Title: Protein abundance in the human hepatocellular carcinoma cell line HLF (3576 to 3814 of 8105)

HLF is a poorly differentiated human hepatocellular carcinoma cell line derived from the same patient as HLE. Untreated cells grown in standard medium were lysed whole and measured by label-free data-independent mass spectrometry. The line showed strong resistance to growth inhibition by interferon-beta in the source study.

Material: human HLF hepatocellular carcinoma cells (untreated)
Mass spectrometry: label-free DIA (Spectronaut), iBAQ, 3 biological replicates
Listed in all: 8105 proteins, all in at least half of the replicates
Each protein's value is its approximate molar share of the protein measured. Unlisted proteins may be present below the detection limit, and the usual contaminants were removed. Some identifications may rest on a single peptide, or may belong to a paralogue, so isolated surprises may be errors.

UEVLD – Ubiquitin-conjugating enzyme E2 variant 3 [Q8IX04] [13 ppm]
MTCL2 – Microtubule cross-linking factor 2 [O94964] [13 ppm]
DNAJB4 – DnaJ homolog subfamily B member 4 [Q9UDY4] [13 ppm]
UBXN6 – UBX domain-containing protein 6 [Q9BZV1] [12 ppm]
HECTD1 – E3 ubiquitin-protein ligase HECTD1 [Q9ULT8] [12 ppm]
CXXC5 – CXXC-type zinc finger protein 5 [Q7LFL8] [12 ppm]
AIRIM – AFG2-interacting ribosome maturation factor [Q9NX04] [12 ppm]
CDC40 – Pre-mRNA-processing factor 17 [O60508] [12 ppm]
STARD3NL – STARD3 N-terminal-like protein [O95772] [12 ppm]
WDHD1 – WD repeat and HMG-box DNA-binding protein 1 [O75717] [12 ppm]
ORC2 – Origin recognition complex subunit 2 [Q13416] [12 ppm]
RLIG1 – RNA ligase 1 [Q8N999] [12 ppm]
SPECC1L – Cytospin-A [Q69YQ0] [12 ppm]
DYNLL2 – Dynein light chain 2, cytoplasmic [Q96FJ2] [12 ppm]
STRIP1 – Striatin-interacting protein 1 [Q5VSL9] [12 ppm]
TAOK1 – Serine/threonine-protein kinase TAO1 [Q7L7X3] [12 ppm]
BCL2L13 – Bcl-2-like protein 13 [Q9BXK5] [12 ppm]
RIOK1 – Serine/threonine-protein kinase RIO1 [Q9BRS2] [12 ppm]
AHCTF1 – Protein ELYS [Q8WYP5] [12 ppm]
POLR2D – DNA-directed RNA polymerase II subunit RPB4 [O15514] [12 ppm]
WDR4 – tRNA (guanine-N(7)-)-methyltransferase non-catalytic subunit WDR4 [P57081] [12 ppm]
DPP9 – Dipeptidyl peptidase 9 [Q86TI2] [12 ppm]
DHRS7B – Dehydrogenase/reductase SDR family member 7B [Q6IAN0] [12 ppm]
JUN – Transcription factor Jun [P05412] [12 ppm]
ELP2 – Elongator complex protein 2 [Q6IA86] [12 ppm]
CARMIL1 – F-actin-uncapping protein LRRC16A [Q5VZK9] [12 ppm]
PDXP – Chronophin [Q96GD0] [12 ppm]
FOXK2 – Forkhead box protein K2 [Q01167] [12 ppm]
POLR3K – DNA-directed RNA polymerase III subunit RPC10 [Q9Y2Y1] [12 ppm]
ZNF598 – E3 ubiquitin-protein ligase ZNF598 [Q86UK7] [12 ppm]
SLC7A1 – High affinity cationic amino acid transporter 1 [P30825] [12 ppm]
PRPF38B – Pre-mRNA-splicing factor 38B [Q5VTL8] [12 ppm]
GCSH – Glycine cleavage system H protein, mitochondrial [P23434] [12 ppm]
SH3PXD2B – SH3 and PX domain-containing protein 2B [A1X283] [12 ppm]
CDKAL1 – Threonylcarbamoyladenosine tRNA methylthiotransferase [Q5VV42] [12 ppm]
FNDC3B – Fibronectin type III domain-containing protein 3B [Q53EP0] [12 ppm]
ATE1 – Arginyl-tRNA--protein transferase 1 [O95260] [12 ppm]
LRSAM1 – E3 ubiquitin-protein ligase LRSAM1 [Q6UWE0] [12 ppm]
CHURC1 – Protein Churchill [Q8WUH1] [12 ppm]
REEP3 – Receptor expression-enhancing protein 3 [Q6NUK4] [12 ppm]
GAPVD1 – GTPase-activating protein and VPS9 domain-containing protein 1 [Q14C86] [12 ppm]
TRADD – Tumor necrosis factor receptor type 1-associated DEATH domain protein [Q15628] [12 ppm]
FMR1 – Fragile X messenger ribonucleoprotein 1 [Q06787] [12 ppm]
TUFT1 – Tuftelin [Q9NNX1] [12 ppm]
TAF4B – Transcription initiation factor TFIID subunit 4B [Q92750] [12 ppm]
EEPD1 – Endonuclease/exonuclease/phosphatase family domain-containing protein 1 [Q7L9B9] [12 ppm]
NUSAP1 – Nucleolar and spindle-associated protein 1 [Q9BXS6] [12 ppm]
RASA1 – Ras GTPase-activating protein 1 [P20936] [12 ppm]
SLC25A20 – Mitochondrial carnitine/acylcarnitine carrier protein [O43772] [12 ppm]
REXO4 – RNA exonuclease 4 [Q9GZR2] [12 ppm]
WDR33 – pre-mRNA 3' end processing protein WDR33 [Q9C0J8] [12 ppm]
NKAP – NF-kappa-B-activating protein [Q8N5F7] [12 ppm]
TFCP2 – Alpha-globin transcription factor CP2 [Q12800] [12 ppm]
ASH2L – Set1/Ash2 histone methyltransferase complex subunit ASH2 [Q9UBL3] [12 ppm]
ALDH1B1 – Aldehyde dehydrogenase X, mitochondrial [P30837] [12 ppm]
FBLIM1 – Filamin-binding LIM protein 1 [Q8WUP2] [12 ppm]
SYNJ2 – Synaptojanin-2 [O15056] [12 ppm]
TJAP1 – Tight junction-associated protein 1 [Q5JTD0] [12 ppm]
MFN2 – Mitofusin-2 [O95140] [12 ppm]
DNAJC13 – DnaJ homolog subfamily C member 13 [O75165] [12 ppm]
STEAP3 – Metalloreductase STEAP3 [Q658P3] [12 ppm]
SMARCA1 – SWI/SNF-related matrix-associated actin-dependent regulator of chromatin subfamily A member 1 [P28370] [12 ppm]
THG1L – Probable tRNA(His) guanylyltransferase [Q9NWX6] [12 ppm]
PLSCR3 – Phospholipid scramblase 3 [Q9NRY6] [12 ppm]
NAA30 – N-alpha-acetyltransferase 30 [Q147X3] [12 ppm]
MT2A – Metallothionein-2 [P02795] [12 ppm]
AAMDC – Mth938 domain-containing protein [Q9H7C9] [12 ppm]
NOP9 – Nucleolar protein 9 [Q86U38] [12 ppm]
OSBPL8 – Oxysterol-binding protein-related protein 8 [Q9BZF1] [12 ppm]
BICD2 – Protein bicaudal D homolog 2 [Q8TD16] [12 ppm]
IDH3G – Isocitrate dehydrogenase [NAD] subunit gamma, mitochondrial [P51553] [12 ppm]
DYNLT1 – Dynein light chain Tctex-type 1 [P63172] [12 ppm]
COQ8B – Atypical kinase COQ8B, mitochondrial [Q96D53] [12 ppm]
PKN1 – Serine/threonine-protein kinase N1 [Q16512] [12 ppm]
TAF7 – Transcription initiation factor TFIID subunit 7 [Q15545] [12 ppm]
SIN3A – Paired amphipathic helix protein Sin3a [Q96ST3] [12 ppm]
IRAK1 – Interleukin-1 receptor-associated kinase 1 [P51617] [12 ppm]
PPP4R2 – Serine/threonine-protein phosphatase 4 regulatory subunit 2 [Q9NY27] [12 ppm]
PRKAA2 – 5'-AMP-activated protein kinase catalytic subunit alpha-2 [P54646] [12 ppm]
RPRD2 – Regulation of nuclear pre-mRNA domain-containing protein 2 [Q5VT52] [12 ppm]
BRK1 – Protein BRICK1 [Q8WUW1] [12 ppm]
GNAQ – Guanine nucleotide-binding protein G(q) subunit alpha [P50148] [12 ppm]
GOSR1 – Golgi SNAP receptor complex member 1 [O95249] [12 ppm]
INTS13 – Integrator complex subunit 13 [Q9NVM9] [12 ppm]
COQ9 – Ubiquinone biosynthesis protein COQ9, mitochondrial [O75208] [12 ppm]
IFI16 – Gamma-interferon-inducible protein 16 [Q16666] [12 ppm]
RAB41 – Ras-related protein Rab-41 [Q5JT25] [12 ppm]
SETD3 – Actin-histidine N-methyltransferase [Q86TU7] [12 ppm]
C1orf198 – Uncharacterized protein C1orf198 [Q9H425] [12 ppm]
ARG2 – Arginase-2, mitochondrial [P78540] [12 ppm]
CCNYL1 – Cyclin-Y-like protein 1 [Q8N7R7] [12 ppm]
RBM19 – Probable RNA-binding protein 19 [Q9Y4C8] [12 ppm]
CCDC97 – Coiled-coil domain-containing protein 97 [Q96F63] [12 ppm]
FOSL1 – Fos-related antigen 1 [P15407] [12 ppm]
PDP1 – [Pyruvate dehydrogenase [acetyl-transferring]]-phosphatase 1, mitochondrial [Q9P0J1] [12 ppm]
SPIN1 – Spindlin-1 [Q9Y657] [12 ppm]
GALNT1 – Polypeptide N-acetylgalactosaminyltransferase 1 [Q10472] [12 ppm]
CCDC93 – Coiled-coil domain-containing protein 93 [Q567U6] [12 ppm]
HTATIP2 – Protein HTATIP2 [Q9BUP3] [12 ppm]
SPNS1 – Protein spinster homolog 1 [Q9H2V7] [12 ppm]
KIRREL1 – Kin of IRRE-like protein 1 [Q96J84] [12 ppm]
RBM15 – RNA-binding protein 15 [Q96T37] [12 ppm]
URI1 – Unconventional prefoldin RPB5 interactor 1 [O94763] [12 ppm]
EHBP1L1 – EH domain-binding protein 1-like protein 1 [Q8N3D4] [12 ppm]
CFAP36 – Cilia- and flagella-associated protein 36 [Q96G28] [12 ppm]
UBL7 – Ubiquitin-like protein 7 [Q96S82] [12 ppm]
PAXX – Protein PAXX [Q9BUH6] [12 ppm]
POLR1A – DNA-directed RNA polymerase I subunit RPA1 [O95602] [12 ppm]
SEMA3C – Semaphorin-3C [Q99985] [12 ppm]
BRAT1 – Integrator complex assembly factor BRAT1 [Q6PJG6] [12 ppm]
MT-ND1 – NADH-ubiquinone oxidoreductase chain 1 [P03886] [12 ppm]
UBE4A – Ubiquitin conjugation factor E4 A [Q14139] [12 ppm]
TOP2B – DNA topoisomerase 2-beta [Q02880] [12 ppm]
ADPGK – ADP-dependent glucokinase [Q9BRR6] [12 ppm]
RABEPK – Rab9 effector protein with kelch motifs [Q7Z6M1] [12 ppm]
COMMD9 – COMM domain-containing protein 9 [Q9P000] [11 ppm]
HACL1 – 2-hydroxyacyl-CoA lyase 1 [Q9UJ83] [11 ppm]
PPIG – Peptidyl-prolyl cis-trans isomerase G [Q13427] [11 ppm]
HNF1B – Hepatocyte nuclear factor 1-beta [P35680] [11 ppm]
COPRS – Coordinator of PRMT5 and differentiation stimulator [Q9NQ92] [11 ppm]
DNMBP – Dynamin-binding protein [Q6XZF7] [11 ppm]
PLEKHA2 – Pleckstrin homology domain-containing family A member 2 [Q9HB19] [11 ppm]
HSDL1 – Inactive hydroxysteroid dehydrogenase-like protein 1 [Q3SXM5] [11 ppm]
NIPA1 – Magnesium transporter NIPA1 [Q7RTP0] [11 ppm]
ACAD8 – Isobutyryl-CoA dehydrogenase, mitochondrial [Q9UKU7] [11 ppm]
VRK2 – Serine/threonine-protein kinase VRK2 [Q86Y07] [11 ppm]
ATG7 – Ubiquitin-like modifier-activating enzyme ATG7 [O95352] [11 ppm]
ARHGAP12 – Rho GTPase-activating protein 12 [Q8IWW6] [11 ppm]
CXorf38 – Uncharacterized protein CXorf38 [Q8TB03] [11 ppm]
RPS6KA4 – Ribosomal protein S6 kinase alpha-4 [O75676] [11 ppm]
ICMT – Protein-S-isoprenylcysteine O-methyltransferase [O60725] [11 ppm]
TP53BP2 – Apoptosis-stimulating of p53 protein 2 [Q13625] [11 ppm]
VPS37C – Vacuolar protein sorting-associated protein 37C [A5D8V6] [11 ppm]
CSRP2 – Cysteine and glycine-rich protein 2 [Q16527] [11 ppm]
STRBP – Spermatid perinuclear RNA-binding protein [Q96SI9] [11 ppm]
RIMOC1 – RAB7A-interacting MON1-CCZ1 complex subunit 1 [A6NDU8] [11 ppm]
TMEM192 – Transmembrane protein 192 [Q8IY95] [11 ppm]
GTF3C1 – General transcription factor 3C polypeptide 1 [Q12789] [11 ppm]
DPH6 – Diphthine--ammonia ligase [Q7L8W6] [11 ppm]
MBD2 – Methyl-CpG-binding domain protein 2 [Q9UBB5] [11 ppm]
RBM5 – RNA-binding protein 5 [P52756] [11 ppm]
NCS1 – Neuronal calcium sensor 1 [P62166] [11 ppm]
MALT1 – Mucosa-associated lymphoid tissue lymphoma translocation protein 1 [Q9UDY8] [11 ppm]
COMMD10 – COMM domain-containing protein 10 [Q9Y6G5] [11 ppm]
C6orf120 – UPF0669 protein C6orf120 [Q7Z4R8] [11 ppm]
WARS2 – Tryptophan--tRNA ligase, mitochondrial [Q9UGM6] [11 ppm]
TRIM56 – E3 ubiquitin-protein ligase TRIM56 [Q9BRZ2] [11 ppm]
LMF2 – Lipase maturation factor 2 [Q9BU23] [11 ppm]
FAM133B – Protein FAM133B [Q5BKY9] [11 ppm]
EOGT – EGF domain-specific O-linked N-acetylglucosamine transferase [Q5NDL2] [11 ppm]
ARLN – Sarcoplasmic/endoplasmic reticulum calcium ATPase regulator ARLN [Q8WVX3] [11 ppm]
TTC4 – Tetratricopeptide repeat protein 4 [O95801] [11 ppm]
THTPA – Thiamine-triphosphatase [Q9BU02] [11 ppm]
SYNE1 – Nesprin-1 [Q8NF91] [11 ppm]
TRAPPC11 – Trafficking protein particle complex subunit 11 [Q7Z392] [11 ppm]
DIP2B – Disco-interacting protein 2 homolog B [Q9P265] [11 ppm]
GM2A – Ganglioside GM2 activator [P17900] [11 ppm]
SP100 – Nuclear autoantigen Sp-100 [P23497] [11 ppm]
OPA3 – Optic atrophy 3 protein [Q9H6K4] [11 ppm]
MME – Neprilysin [P08473] [11 ppm]
CYSTM1 – Cysteine-rich and transmembrane domain-containing protein 1 [Q9H1C7] [11 ppm]
WBP4 – WW domain-binding protein 4 [O75554] [11 ppm]
MPC2 – Mitochondrial pyruvate carrier 2 [O95563] [11 ppm]
MICAL3 – [F-actin]-monooxygenase MICAL3 [Q7RTP6] [11 ppm]
LCLAT1 – Lysocardiolipin acyltransferase 1 [Q6UWP7] [11 ppm]
LRBA – Lipopolysaccharide-responsive and beige-like anchor protein [P50851] [11 ppm]
GTF2A2 – Transcription initiation factor IIA subunit 2 [P52657] [11 ppm]
YTHDC1 – YTH domain-containing protein 1 [Q96MU7] [11 ppm]
ERCC1 – DNA excision repair protein ERCC-1 [P07992] [11 ppm]
SUGP1 – SURP and G-patch domain-containing protein 1 [Q8IWZ8] [11 ppm]
BAD – Bcl2-associated agonist of cell death [Q92934] [11 ppm]
FAM83D – Protein FAM83D [Q9H4H8] [11 ppm]
TIMM22 – Mitochondrial import inner membrane translocase subunit Tim22 [Q9Y584] [11 ppm]
ERF – ETS domain-containing transcription factor ERF [P50548] [11 ppm]
RPS6KA5 – Ribosomal protein S6 kinase alpha-5 [O75582] [11 ppm]
TSR2 – Pre-rRNA-processing protein TSR2 homolog [Q969E8] [11 ppm]
DMAP1 – DNA methyltransferase 1-associated protein 1 [Q9NPF5] [11 ppm]
PXMP2 – Peroxisomal membrane protein 2 [Q9NR77] [11 ppm]
SKIC3 – Superkiller complex protein 3 [Q6PGP7] [11 ppm]
GNG5 – Guanine nucleotide-binding protein G(I)/G(S)/G(O) subunit gamma-5 [P63218] [11 ppm]
SNX4 – Sorting nexin-4 [O95219] [11 ppm]
TRMT1L – tRNA (guanine(27)-N(2))-dimethyltransferase [Q7Z2T5] [11 ppm]
POU2F1 – POU domain, class 2, transcription factor 1 [P14859] [11 ppm]
SERPINB1 – Leukocyte elastase inhibitor [P30740] [11 ppm]
NUDT9 – ADP-ribose pyrophosphatase, mitochondrial [Q9BW91] [11 ppm]
DCAF6 – DDB1- and CUL4-associated factor 6 [Q58WW2] [11 ppm]
TBC1D5 – TBC1 domain family member 5 [Q92609] [11 ppm]
MMACHC – Cyanocobalamin reductase / alkylcobalamin dealkylase [Q9Y4U1] [11 ppm]
STAT6 – Signal transducer and activator of transcription 6 [P42226] [11 ppm]
MAPK9 – Mitogen-activated protein kinase 9 [P45984] [11 ppm]
CCN2 – CCN family member 2 [P29279] [11 ppm]
KIF20A – Kinesin-like protein KIF20A [O95235] [11 ppm]
DENND10 – DENN domain-containing protein 10 [Q8TCE6] [11 ppm]
EXOC2 – Exocyst complex component 2 [Q96KP1] [11 ppm]
DNAJC1 – DnaJ homolog subfamily C member 1 [Q96KC8] [11 ppm]
MYD88 – Myeloid differentiation primary response protein MyD88 [Q99836] [11 ppm]
QRSL1 – Glutamyl-tRNA(Gln) amidotransferase subunit A, mitochondrial [Q9H0R6] [11 ppm]
CENPB – Major centromere autoantigen B [P07199] [11 ppm]
AK4 – Adenylate kinase 4, mitochondrial [P27144] [11 ppm]
SLC27A4 – Long-chain fatty acid transport protein 4 [Q6P1M0] [11 ppm]
NOA1 – Nitric oxide-associated protein 1 [Q8NC60] [11 ppm]
TP53 – Cellular tumor antigen p53 [P04637] [11 ppm]
KCTD9 – BTB/POZ domain-containing protein KCTD9 [Q7L273] [11 ppm]
FLAD1 – FAD synthase [Q8NFF5] [11 ppm]
OTUD4 – OTU domain-containing protein 4 [Q01804] [11 ppm]
ASCC2 – Activating signal cointegrator 1 complex subunit 2 [Q9H1I8] [11 ppm]
TSC22D2 – TSC22 domain family protein 2 [O75157] [11 ppm]
PHACTR4 – Phosphatase and actin regulator 4 [Q8IZ21] [11 ppm]
TMEM70 – Transmembrane protein 70, mitochondrial [Q9BUB7] [11 ppm]
ARSL – Arylsulfatase L [P51690] [11 ppm]
GATB – Glutamyl-tRNA(Gln) amidotransferase subunit B, mitochondrial [O75879] [11 ppm]
LEMD3 – Inner nuclear membrane protein Man1 [Q9Y2U8] [11 ppm]
ZGPAT – Zinc finger CCCH-type with G patch domain-containing protein [Q8N5A5] [11 ppm]
JAGN1 – Protein jagunal homolog 1 [Q8N5M9] [11 ppm]
TOR1B – Torsin-1B [O14657] [11 ppm]
PHC2 – Polyhomeotic-like protein 2 [Q8IXK0] [11 ppm]
TSPAN3 – Tetraspanin-3 [O60637] [11 ppm]
TDP2 – Tyrosyl-DNA phosphodiesterase 2 [O95551] [11 ppm]
ARHGEF18 – Rho guanine nucleotide exchange factor 18 [Q6ZSZ5] [11 ppm]
TSPYL1 – Testis-specific Y-encoded-like protein 1 [Q9H0U9] [11 ppm]
FUNDC2 – FUN14 domain-containing protein 2 [Q9BWH2] [11 ppm]
ZNF346 – Zinc finger protein 346 [Q9UL40] [11 ppm]
RALBP1 – RalA-binding protein 1 [Q15311] [11 ppm]
UPF2 – Regulator of nonsense transcripts 2 [Q9HAU5] [11 ppm]
ADH6 – Alcohol dehydrogenase 6 [P28332] [11 ppm]
PPP2R5A – Serine/threonine-protein phosphatase 2A 56 kDa regulatory subunit alpha isoform [Q15172] [11 ppm]
UPRT – Uracil phosphoribosyltransferase homolog [Q96BW1] [11 ppm]
IRF2BP1 – Interferon regulatory factor 2-binding protein 1 [Q8IU81] [11 ppm]
TEAD1 – Transcriptional enhancer factor TEF-1 [P28347] [11 ppm]
CDS2 – Phosphatidate cytidylyltransferase 2 [O95674] [11 ppm]
ACADS – Short-chain specific acyl-CoA dehydrogenase, mitochondrial [P16219] [11 ppm]
GLB1 – Beta-galactosidase [P16278] [11 ppm]
RAB29 – Ras-related protein Rab-7L1 [O14966] [11 ppm]
CSDC2 – Cold shock domain-containing protein C2 [Q9Y534] [11 ppm]
ELP5 – Elongator complex protein 5 [Q8TE02] [11 ppm]
MTMR6 – Phosphatidylinositol-3,5-bisphosphate 3-phosphatase MTMR6 [Q9Y217] [11 ppm]
VKORC1 – Vitamin K epoxide reductase complex subunit 1 [Q9BQB6] [11 ppm]
ABHD16A – Phosphatidylserine lipase ABHD16A [O95870] [11 ppm]
RABGAP1 – Rab GTPase-activating protein 1 [Q9Y3P9] [11 ppm]